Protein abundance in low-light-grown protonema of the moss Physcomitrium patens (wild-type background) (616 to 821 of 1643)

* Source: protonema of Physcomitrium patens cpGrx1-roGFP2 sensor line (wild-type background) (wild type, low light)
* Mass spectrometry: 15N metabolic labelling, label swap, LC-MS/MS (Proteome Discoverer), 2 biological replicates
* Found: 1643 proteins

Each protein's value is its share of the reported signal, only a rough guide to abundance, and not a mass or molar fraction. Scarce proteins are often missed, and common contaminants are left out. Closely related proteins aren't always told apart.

gene or accession	description	matched species	amount (ppm)
Pp1s100_198V6.2	Phypa_441360 protein sequence for sodium phosphate symporter		150
Pp1s40_190V6.1	Phypa_431992 protein sequence for heat shock 70 kda protein 4		150
Pp1s414_22V6.1	Phypa_460137 protein sequence for 26s proteasome regulatory subunit s2		140
Pp1s58_149V6.1	Phypa_435275 protein sequence for 60s ribosomal protein l9		140
Pp1s403_11V6.1	Phypa_459872 protein sequence for peptidase m50		140
Pp1s215_88V6.1	Phypa_451729 protein sequence for ubiquinol-cytochrome c reductase complex 14 kda protein		140
Pp1s19_182V6.3	Phypa_427246 protein sequence for proteasome subunit alpha type 7		140
Pp1s47_1V6.1	Phypa_433243 protein sequence for pyruvate dehydrogenase e1 component alpha subunit		140
Pp1s228_3V6.1	Phypa_452644 protein sequence for ketol-acid chloroplast		140
Pp1s37_13V6.3	Phypa_431458 protein sequence for seed maturation protein		140
Pp1s49_243V6.1	Phypa_433624 protein sequence for translation elongation factor p		140
Pp1s309_69V6.5	Phypa_456886		140
Pp1s66_172V6.1	Phypa_436579 protein sequence for glutathione s-transferase		140
Pp1s475_26V6.1	Phypa_461037 protein sequence for mitochondrial carrier protein		140
Pp1s241_34V6.1	Phypa_453421 protein sequence for 30s ribosomal protein s21		140
Pp1s272_32V6.3	Phypa_455081 protein sequence for glycine cleavage h-protein		140
Pp1s109_90V6.1	Phypa_442452		140
Pp1s72_282V6.1	Phypa_437523 protein sequence for peptidase m16c associated domain protein		140
Pp1s194_130V6.1	Phypa_450090 protein sequence for 40s ribosomal protein s12		140
Pp1s36_114V6.1	Phypa_431168 protein sequence for glucose-6-phosphate 1-dehydrogenase		140
Pp1s347_30V6.1	Phypa_458321 protein sequence for fkbp-type peptidyl-prolyl cis-trans isomerase 4		140
Pp1s42_208V6.1	Phypa_432423 protein sequence for T22H22.19	Arabidopsis thaliana	140
Pp1s75_233V6.1	Phypa_438046		140
Pp1s47_72V6.1	Phypa_433437 protein sequence for quinone oxidoreductase		140
Pp1s28_304V6.1	Phypa_429184 protein sequence for protoporphyrinogen oxidase		140
Pp1s64_210V6.1	Phypa_436258 protein sequence for contains ESTs AU057282(S21302),AU057281(S21302) similar to Arabidopsis thaliana chromosome 3, At3g59780 unknown protein	Oryza sativa	140
Pp1s172_78V6.1	Phypa_448446 protein sequence for amp-dependent synthetase and ligase		140
Pp1s145_122V6.1	Phypa_446065 protein sequence for MKP11.2	Arabidopsis thaliana	140
Pp1s372_60V6.1	Phypa_459071 protein sequence for phosphoribosylaminoimidazolecarboxamide formyltransferase imp cyclohydrolase		140
Pp1s137_89V6.1	Phypa_445331 protein sequence for phosphomannomutase a1		140
Pp1s21_318V6.1	Phypa_427596 protein sequence for thioredoxin h		140
Pp1s385_43V6.1	Phypa_459416 protein sequence for fructose- -bisphosphatase		140
Pp1s90_50V6.1	Phypa_440186 protein sequence for peptidyl-prolyl cis-trans cyclophilin type		140
Pp1s59_321V6.1	Phypa_435347 protein sequence for Unknown mitochondrial protein At2g27730	Arabidopsis thaliana	140
Pp1s49_242V6.3	Phypa_433574 protein sequence for salt tolerance expressed		140
Pp1s2_15V6.2	Phypa_422378 protein sequence for ribulose-phosphate 3-epimerase		130
Pp1s101_170V6.2	Phypa_441608 protein sequence for pyruvate dehydrogenase e1 component subunit beta		130
Pp1s14_169V6.1	Phypa_425842 protein sequence for plastid-specific 30s ribosomal protein chloroplast		130
Pp1s115_20V6.1	Phypa_443098 protein sequence for ran-binding protein 1		130
Pp1s86_63V6.1	Phypa_439671 protein sequence for protein z		130
Pp1s221_62V6.1	Phypa_452151 protein sequence for formamidopyrimidine-dna glycosylase		130
Pp1s186_65V6.2	Phypa_449543 protein sequence for long chain acyl- synthetase		130
Pp1s9_334V6.1	Phypa_424483 protein sequence for K1F13.7	Arabidopsis thaliana	130
Pp1s152_156V6.1	Phypa_446687		130
Pp1s42_59V6.2	Phypa_432463 protein sequence for carbamoyl-phosphate synthase small chain		130
Pp1s4_12V6.2	Phypa_423077 protein sequence for phosphoglucomutase		130
Pp1s44_193V6.3	Phypa_432883 protein sequence for 5-enolpyruvylshikimate-3-phosphate synthase		130
Pp1s64_219V6.1	Phypa_436181 protein sequence for small rab-related gtpase		130
Pp1s333_15V6.1	Phypa_457754 protein sequence for pyruvate kinase		130
Pp1s245_17V6.1	Phypa_453664 protein sequence for gene patpb1501 26s proteasome aaa-atpase subunit rpt6a		130
Pp1s149_39V6.3	Phypa_446408 protein sequence for mitogen-activated protein kinase 4		130
Pp1s132_175V6.1	Phypa_444847 protein sequence for phosphoribulokinase precursor		130
Pp1s90_147V6.1	Phypa_440221 protein sequence for polyphenol oxidase		130
Pp1s44_124V6.1	Phypa_432807 protein sequence for ribophorin i		130
Pp1s21_61V6.1	Phypa_427568 protein sequence for ribosomal protein l5		130
Pp1s167_20V6.1	Phypa_448076 protein sequence for pyrophosphate-dependent phosphofructokinase alpha subunit		130
Pp1s218_19V6.1	Phypa_451926 protein sequence for acyl- synthetase-like protein		130
Pp1s79_8V6.1	Phypa_438508 protein sequence for hiv-1 tat interactive protein 30kda		130
Pp1s90_28V6.1	Phypa_440214 protein sequence for monodehydroascorbate reductase		130
Pp1s292_39V6.2	Phypa_456122 protein sequence for cysteine protease		130
Pp1s181_57V6.2	Phypa_449196		130
Pp1s32_338V6.1	Phypa_430157 protein sequence for calmodulin		130
Pp1s37_113V6.2	Phypa_431352 protein sequence for aspartate expressed		130
Pp1s303_47V6.1	Phypa_456583 protein sequence for F2C19.1	Arabidopsis thaliana	130
Pp1s62_236V6.5	Phypa_436012 protein sequence for glutamate dehydrogenase		130
Pp1s291_43V6.1	Phypa_456032 protein sequence for transaldolase-like protein		130
Pp1s12_209V6.1	Phypa_425326 protein sequence for peroxisomal glycolate oxidase		130
Pp1s12_40V6.1	Phypa_425342 protein sequence for 3-isopropylmalate dehydrogenase		130
Pp1s22_267V6.4	Phypa_428048 protein sequence for contains ESTs AU056345(S20491),AU056346(S20491)	Oryza sativa	130
Pp1s44_13V6.1	Phypa_432810 protein sequence for 60s ribosomal protein l18a		130
Pp1s150_124V6.1	Phypa_446493 protein sequence for hexokinase xk1		120
Pp1s128_98V6.1	Phypa_444385		120
Pp1s96_85V6.1	Phypa_440787		120
Pp1s255_4V6.1	Phypa_454213 protein sequence for MDJ22.6	Arabidopsis thaliana	120
Pp1s15_443V6.1	Phypa_426308 protein sequence for mitochondrial uncoupling		120
Pp1s6_56V6.1	Phypa_423540 protein sequence for nadh:ubiquinone oxidoreductase complex i intermediate-associated protein 30		120
Pp1s97_279V6.1	Phypa_440958 protein sequence for heat shock protein 70		120
Pp1s99_257V6.1	Phypa_441343 protein sequence for -like sec-independent protein translocator subunit		120
Pp1s201_41V6.1	Phypa_450759 protein sequence for gene arfa15 adp-ribosylation factor		120
PhpapaCp081	NP_904244.1 ndhH NADH dehydrogenase subunit 7		120
Pp1s364_56V6.1	Phypa_458829 protein sequence for 60s ribosomal protein		120
Pp1s78_211V6.1	Phypa_438384 protein sequence for phosphoserine aminotransferase		120
Pp1s65_80V6.1	Phypa_436359 protein sequence for eukaryotic translation initiation factor 4 gamma		120
Pp1s331_37V6.1	Phypa_457689 protein sequence for sulfate adenylyltransferase		120
Pp1s200_69V6.1	Phypa_450674 protein sequence for 50s ribosomal protein l10		120
Pp1s35_126V6.1	Phypa_431050 protein sequence for diphosphonucleotide phosphataseexpressed		120
Pp1s257_45V6.1	Phypa_454341 protein sequence for 2-cys peroxiredoxin bas1		120
Pp1s63_71V6.1	Phypa_436096 protein sequence for oxygen-evolving enhancer protein chloroplast		120
Pp1s535_3V6.1	Phypa_461426 protein sequence for methylenetetrahydrofolate reductase		120
Pp1s3_572V6.1	Phypa_422894 protein sequence for hydroxypyruvate reductase		120
Pp1s77_158V6.2	Phypa_438221		120
Pp1s184_96V6.1	Phypa_449369 protein sequence for mip tip subfamily		120
Pp1s137_232V6.1	Phypa_445284 protein sequence for 14-3-3 protein		120
Pp1s13_231V6.1	Phypa_425561		120
Pp1s39_120V6.1	Phypa_431777 protein sequence for arginyl-trna synthetase		120
Pp1s10_252V6.1	Phypa_424826 protein sequence for 2-oxoglutaratee1 subunit		120
Pp1s1_765V6.1	Phypa_422159 protein sequence for unknown	Picea sitchensis	120
Pp1s54_32V6.1	Phypa_434432 protein sequence for Thylakoid membrane phosphoprotein 14 kDa, chloroplast precursor	Arabidopsis thaliana	120
Pp1s159_5V6.2	Phypa_447387 protein sequence for chalcone--flavonone isomerase		120
Pp1s134_113V6.1	Phypa_216835 protein sequence for gene plc1 phosphoinositide-specific phospholipase c		120
Pp1s112_236V6.2	Phypa_442732 protein sequence for F3F19.4	Arabidopsis thaliana	120
Pp1s18_223V6.1	Phypa_427032 protein sequence for soul heme-binding protein		120
Pp1s16_213V6.1	Phypa_426600 protein sequence for ntmc2type1.1 gene for putative protein NTMC2Type1.1		120
Pp1s12_415V6.1	Phypa_425238 protein sequence for T31B5.20	Arabidopsis thaliana	120
Pp1s16_359V6.1	Phypa_426535 protein sequence for 50s ribosomal protein		120
Pp1s37_35V6.1	Phypa_431491 protein sequence for hydrolyzing o-glycosyl		120
Pp1s128_49V6.1	Phypa_444453 protein sequence for 30s ribosomal protein s9		120
Pp1s156_171V6.1	Phypa_447008 protein sequence for nad dependent epimerase dehydratase family protein		120
Pp1s198_42V6.1	Phypa_450461 protein sequence for short-chain dehydrogenase reductase family protein		120
Pp1s176_90V6.1	Phypa_448816 protein sequence for glycine hydroxymethyltransferase		120
Pp1s135_21V6.1	Phypa_445125 protein sequence for glyceraldehyde-3-phosphate dehydrogenase		110
Pp1s407_2V6.1	Phypa_459999 protein sequence for quinone oxidoreductase		110
Pp1s307_5V6.1	Phypa_456771 protein sequence for oligopeptidase b		110
Pp1s170_67V6.1	Phypa_448303 protein sequence for at4g37510 f6g17_160		110
Pp1s247_51V6.1	Phypa_453826 protein sequence for translation initiation factor		110
Pp1s162_10V6.1	Phypa_447620 protein sequence for acetolactate synthase amino acid binding protein		110
Pp1s434_8V6.1	Phypa_460504 protein sequence for carrier protein		110
Pp1s158_18V6.1	Phypa_447230 protein sequence for papillar cell-specific calnexin		110
Pp1s235_87V6.2	Phypa_453073 protein sequence for aspartyl-trna synthetase		110
Pp1s37_298V6.1	P72777) -related	Arabidopsis thaliana	110
Pp1s71_187V6.1	Phypa_437485 protein sequence for oas-tl4 cysteine synthase		110
Pp1s79_140V6.1	Phypa_438503 protein sequence for glutamate synthase		110
Pp1s25_199V6.1	Phypa_428467 protein sequence for uvb-resistance protein		110
Pp1s10_192V6.1	Phypa_424745 protein sequence for precursor of protein cell division protease ftsh-like protein		110
Pp1s33_47V6.1	Phypa_430393 protein sequence for unknown	Picea sitchensis	110
Pp1s316_34V6.1	Phypa_457184 protein sequence for tpl protein binding protein homodimerization transcription repressor		110
Pp1s218_59V6.1	Phypa_451904 protein sequence for serine threonine-protein kinase		110
Pp1s42_262V6.2	Phypa_432504 protein sequence for F20D10.340	Arabidopsis thaliana	110
Pp1s163_113V6.1	Phypa_447740 protein sequence for T24D18.18	Arabidopsis thaliana	110
Pp1s1_5V6.2	Phypa_422004 protein sequence for chloroplast light-harvesting chlorophyll a b-binding protein		110
Pp1s234_39V6.2	Phypa_452983 protein sequence for ribose 5-phosphate isomerase		110
Pp1s36_31V6.1	Phypa_431262 protein sequence for 2-dehydro-3-deoxyphosphoheptonate aldolase 3-deoxy-d-arabino-heptulosonate 7-phosphate synthetase		110
Pp1s51_261V6.1	Phypa_434054 protein sequence for family protein		110
Pp1s69_250V6.1	Phypa_437038 protein sequence for enoyl- hydratase isomerase family protein		110
Pp1s38_176V6.1	Phypa_431531		110
Pp1s49_154V6.1	Phypa_433616 protein sequence for fumarate hydratase		110
Pp1s143_109V6.1	Phypa_445912 protein sequence for lysyl-trna synthetase		110
PhpapaCp076	NP_904239.1 psaC photosystem I subunit VII		110
Pp1s1_295V6.1	Phypa_421956 protein sequence for nad-dependent epimerase dehydratase		110
Pp1s252_87V6.1	Phypa_454104 protein sequence for atpase aaa-2 domain protein		110
Pp1s200_25V6.1	Phypa_450654 protein sequence for 60s ribosomal protein l34		110
Pp1s341_38V6.1	Phypa_458106 protein sequence for cytosolic phosphoglucose isomerase		110
Pp1s175_19V6.1	Phypa_448691 protein sequence for pectin methylesterase		110
Pp1s74_65V6.1	Phypa_437935 protein sequence for ubiquitin-activating enzyme		110
Pp1s405_31V6.1	Phypa_459929 protein sequence for diaminopimelate decarboxylase		110
Pp1s299_3V6.1	Phypa_456401 protein sequence for phosphoribulokinase precursor		110
Pp1s290_44V6.1	Phypa_456026 protein sequence for 40s ribosomal protein s16		110
Pp1s270_27V6.1	Phypa_454969 protein sequence for mitochondrial atp synthesis coupled proton transport protein		110
Pp1s20_16V6.1	Phypa_427437 protein sequence for gdp dissociation inhibitor		110
Pp1s7_73V6.1	Phypa_424001 protein sequence for spermidine synthase		110
Pp1s128_127V6.1	Phypa_444387 protein sequence for quinone oxidoreductase		100
Pp1s74_122V6.1	Phypa_437851 protein sequence for F25E4.40	Arabidopsis thaliana	100
Pp1s79_92V6.1	Phypa_438540		100
Pp1s198_153V6.2	Phypa_450420 protein sequence for inner membrane protein		100
Pp1s103_67V6.1	Phypa_441841 protein sequence for ycf37 (arabidopsis homolog of synechocystis ycf37)		100
Pp1s262_91V6.1	Phypa_454567 protein sequence for glutathione-regulated potassium-efflux system protein		100
Pp1s54_166V6.1	Phypa_434552 protein sequence for photosystem ii 10 kda polypeptide		100
Pp1s78_56V6.2	Phypa_438416 protein sequence for dihydrolipoamide s-		100
Pp1s192_94V6.2	Phypa_449941 protein sequence for phosphoinositide-specific phospholipase c		100
Pp1s48_151V6.2	Phypa_433495 protein sequence for nadp-dependent malate dehydrogenase		100
Pp1s152_13V6.1		Oryza sativa	100
Pp1s21_165V6.1	Phypa_427625 protein sequence for 60s acidic ribosomal protein		100
Pp1s143_177V6.1	Phypa_445924 protein sequence for ferredoxin (2fe-2s)		100
Pp1s38_328V6.4	Phypa_431728 protein sequence for gene rabf1 plant-unique rab5 homolog		100
PhpapaCp030	NP_904193.1 accD acetyl-CoA carboxylase beta subunit		100
Pp1s69_13V6.1	Phypa_437163 protein sequence for 6-phosphofructokinase 2		100
Pp1s84_180V6.1	Phypa_439315 protein sequence for ras-related protein rab11a		100
Pp1s96_216V6.3	Phypa_440875 protein sequence for gene cpk1 calcium-dependent protein kinase		100
PhpapaCp066	NP_904229.1 rpl16 ribosomal protein L16		100
Pp1s3_23V6.1	Phypa_422763 protein sequence for proteasome subunit beta type		99
Pp1s169_91V6.2	Phypa_448283 protein sequence for cathepsin z		99
Pp1s186_83V6.1	Phypa_449546 protein sequence for atp synthase b chain		99
Pp1s223_23V6.2	Phypa_452306 protein sequence for F9H16.4	Arabidopsis thaliana	99
Pp1s39_76V6.1	Phypa_431847 protein sequence for 60s ribosomal protein		99
Pp1s214_34V6.1	Phypa_451689 protein sequence for serine threonine protein phosphatase 2a regulatory subunit		99
Pp1s55_65V6.1	Phypa_434672		99
Pp1s391_32V6.1	Phypa_459570 protein sequence for succinate dehydrogenase iron-sulfur mitochondrial precursor		98
Pp1s90_83V6.2	Phypa_440106 protein sequence for eukaryotic peptide chain release factor subunit 1-1		98
Pp1s195_100V6.1	Phypa_450163 protein sequence for phosphoesterase pa-phosphatase related protein		98
Pp1s97_246V6.1	Phypa_440973		98
Pp1s6_129V6.1	Phypa_423768 protein sequence for rna binding		98
Pp1s223_31V6.1	Phypa_452242 protein sequence for aspartate aminotransferase		97
Pp1s211_31V6.1	Phypa_451462 protein sequence for 60s ribosomal protein l7a		96
Pp1s10_171V6.6	Phypa_424816 protein sequence for F11F19.21	Arabidopsis thaliana	95
Pp1s109_234V6.1	Phypa_442478 protein sequence for 26s proteasome subunit 4		94
Pp1s7_405V6.1	Phypa_424039 protein sequence for pheophorbide a		94
Pp1s16_25V6.1	Phypa_426500 protein sequence for elongation factor tu		94
Pp1s309_77V6.1	Phypa_456820 protein sequence for chitinase		94
Pp1s12_315V6.1	Phypa_425273		93
Pp1s16_230V6.1	Phypa_426664 protein sequence for K13E13.23	Arabidopsis thaliana	93
Pp1s400_12V6.1	Phypa_459784 protein sequence for usp family protein		93
Pp1s12_371V6.2	Phypa_425232 protein sequence for coproporphyrinogen iii oxidase chloroplast precursor		93
Pp1s415_6V6.1	Phypa_460171 protein sequence for mitochondrial prohibitin 1		93
Pp1s115_168V6.1	Phypa_443033 protein sequence for heat shock		92
Pp1s162_17V6.2	Phypa_447571 protein sequence for glucan endo- -beta-glucosidase		91
Pp1s32_198V6.1	Phypa_430082 protein sequence for alanine-glyoxylate transaminase		91
Pp1s114_203V6.1	Phypa_442879 protein sequence for cyclophilin b-d		91
PhpapaCp070	NP_904233.1 rpl2 ribosomal protein L2		90
Pp1s44_102V6.1	Phypa_432708 protein sequence for vacuolar h+-atpase catalytic subunit		90
Pp1s15_390V6.1	Phypa_426379 protein sequence for eukaryotic translation initiation factor 3		90
Pp1s69_133V6.1	Phypa_437124 protein sequence for Putative protein At4g01050	Arabidopsis thaliana	89
Pp1s77_2V6.1	Phypa_438237 protein sequence for unknown	Picea sitchensis	89
Pp1s475_29V6.1	Phypa_461003 protein sequence for ammonium transporter		89
Pp1s340_43V6.2	Phypa_458061 protein sequence for gene nfa1501 nucleosome chromatin assembly factor group a		89
Pp1s189_99V6.1	Phypa_449731 protein sequence for ornithine carbamoyltransferase		89
Pp1s293_16V6.1	Phypa_456182 protein sequence for adenylate translocator (brittle-1)-like protein		89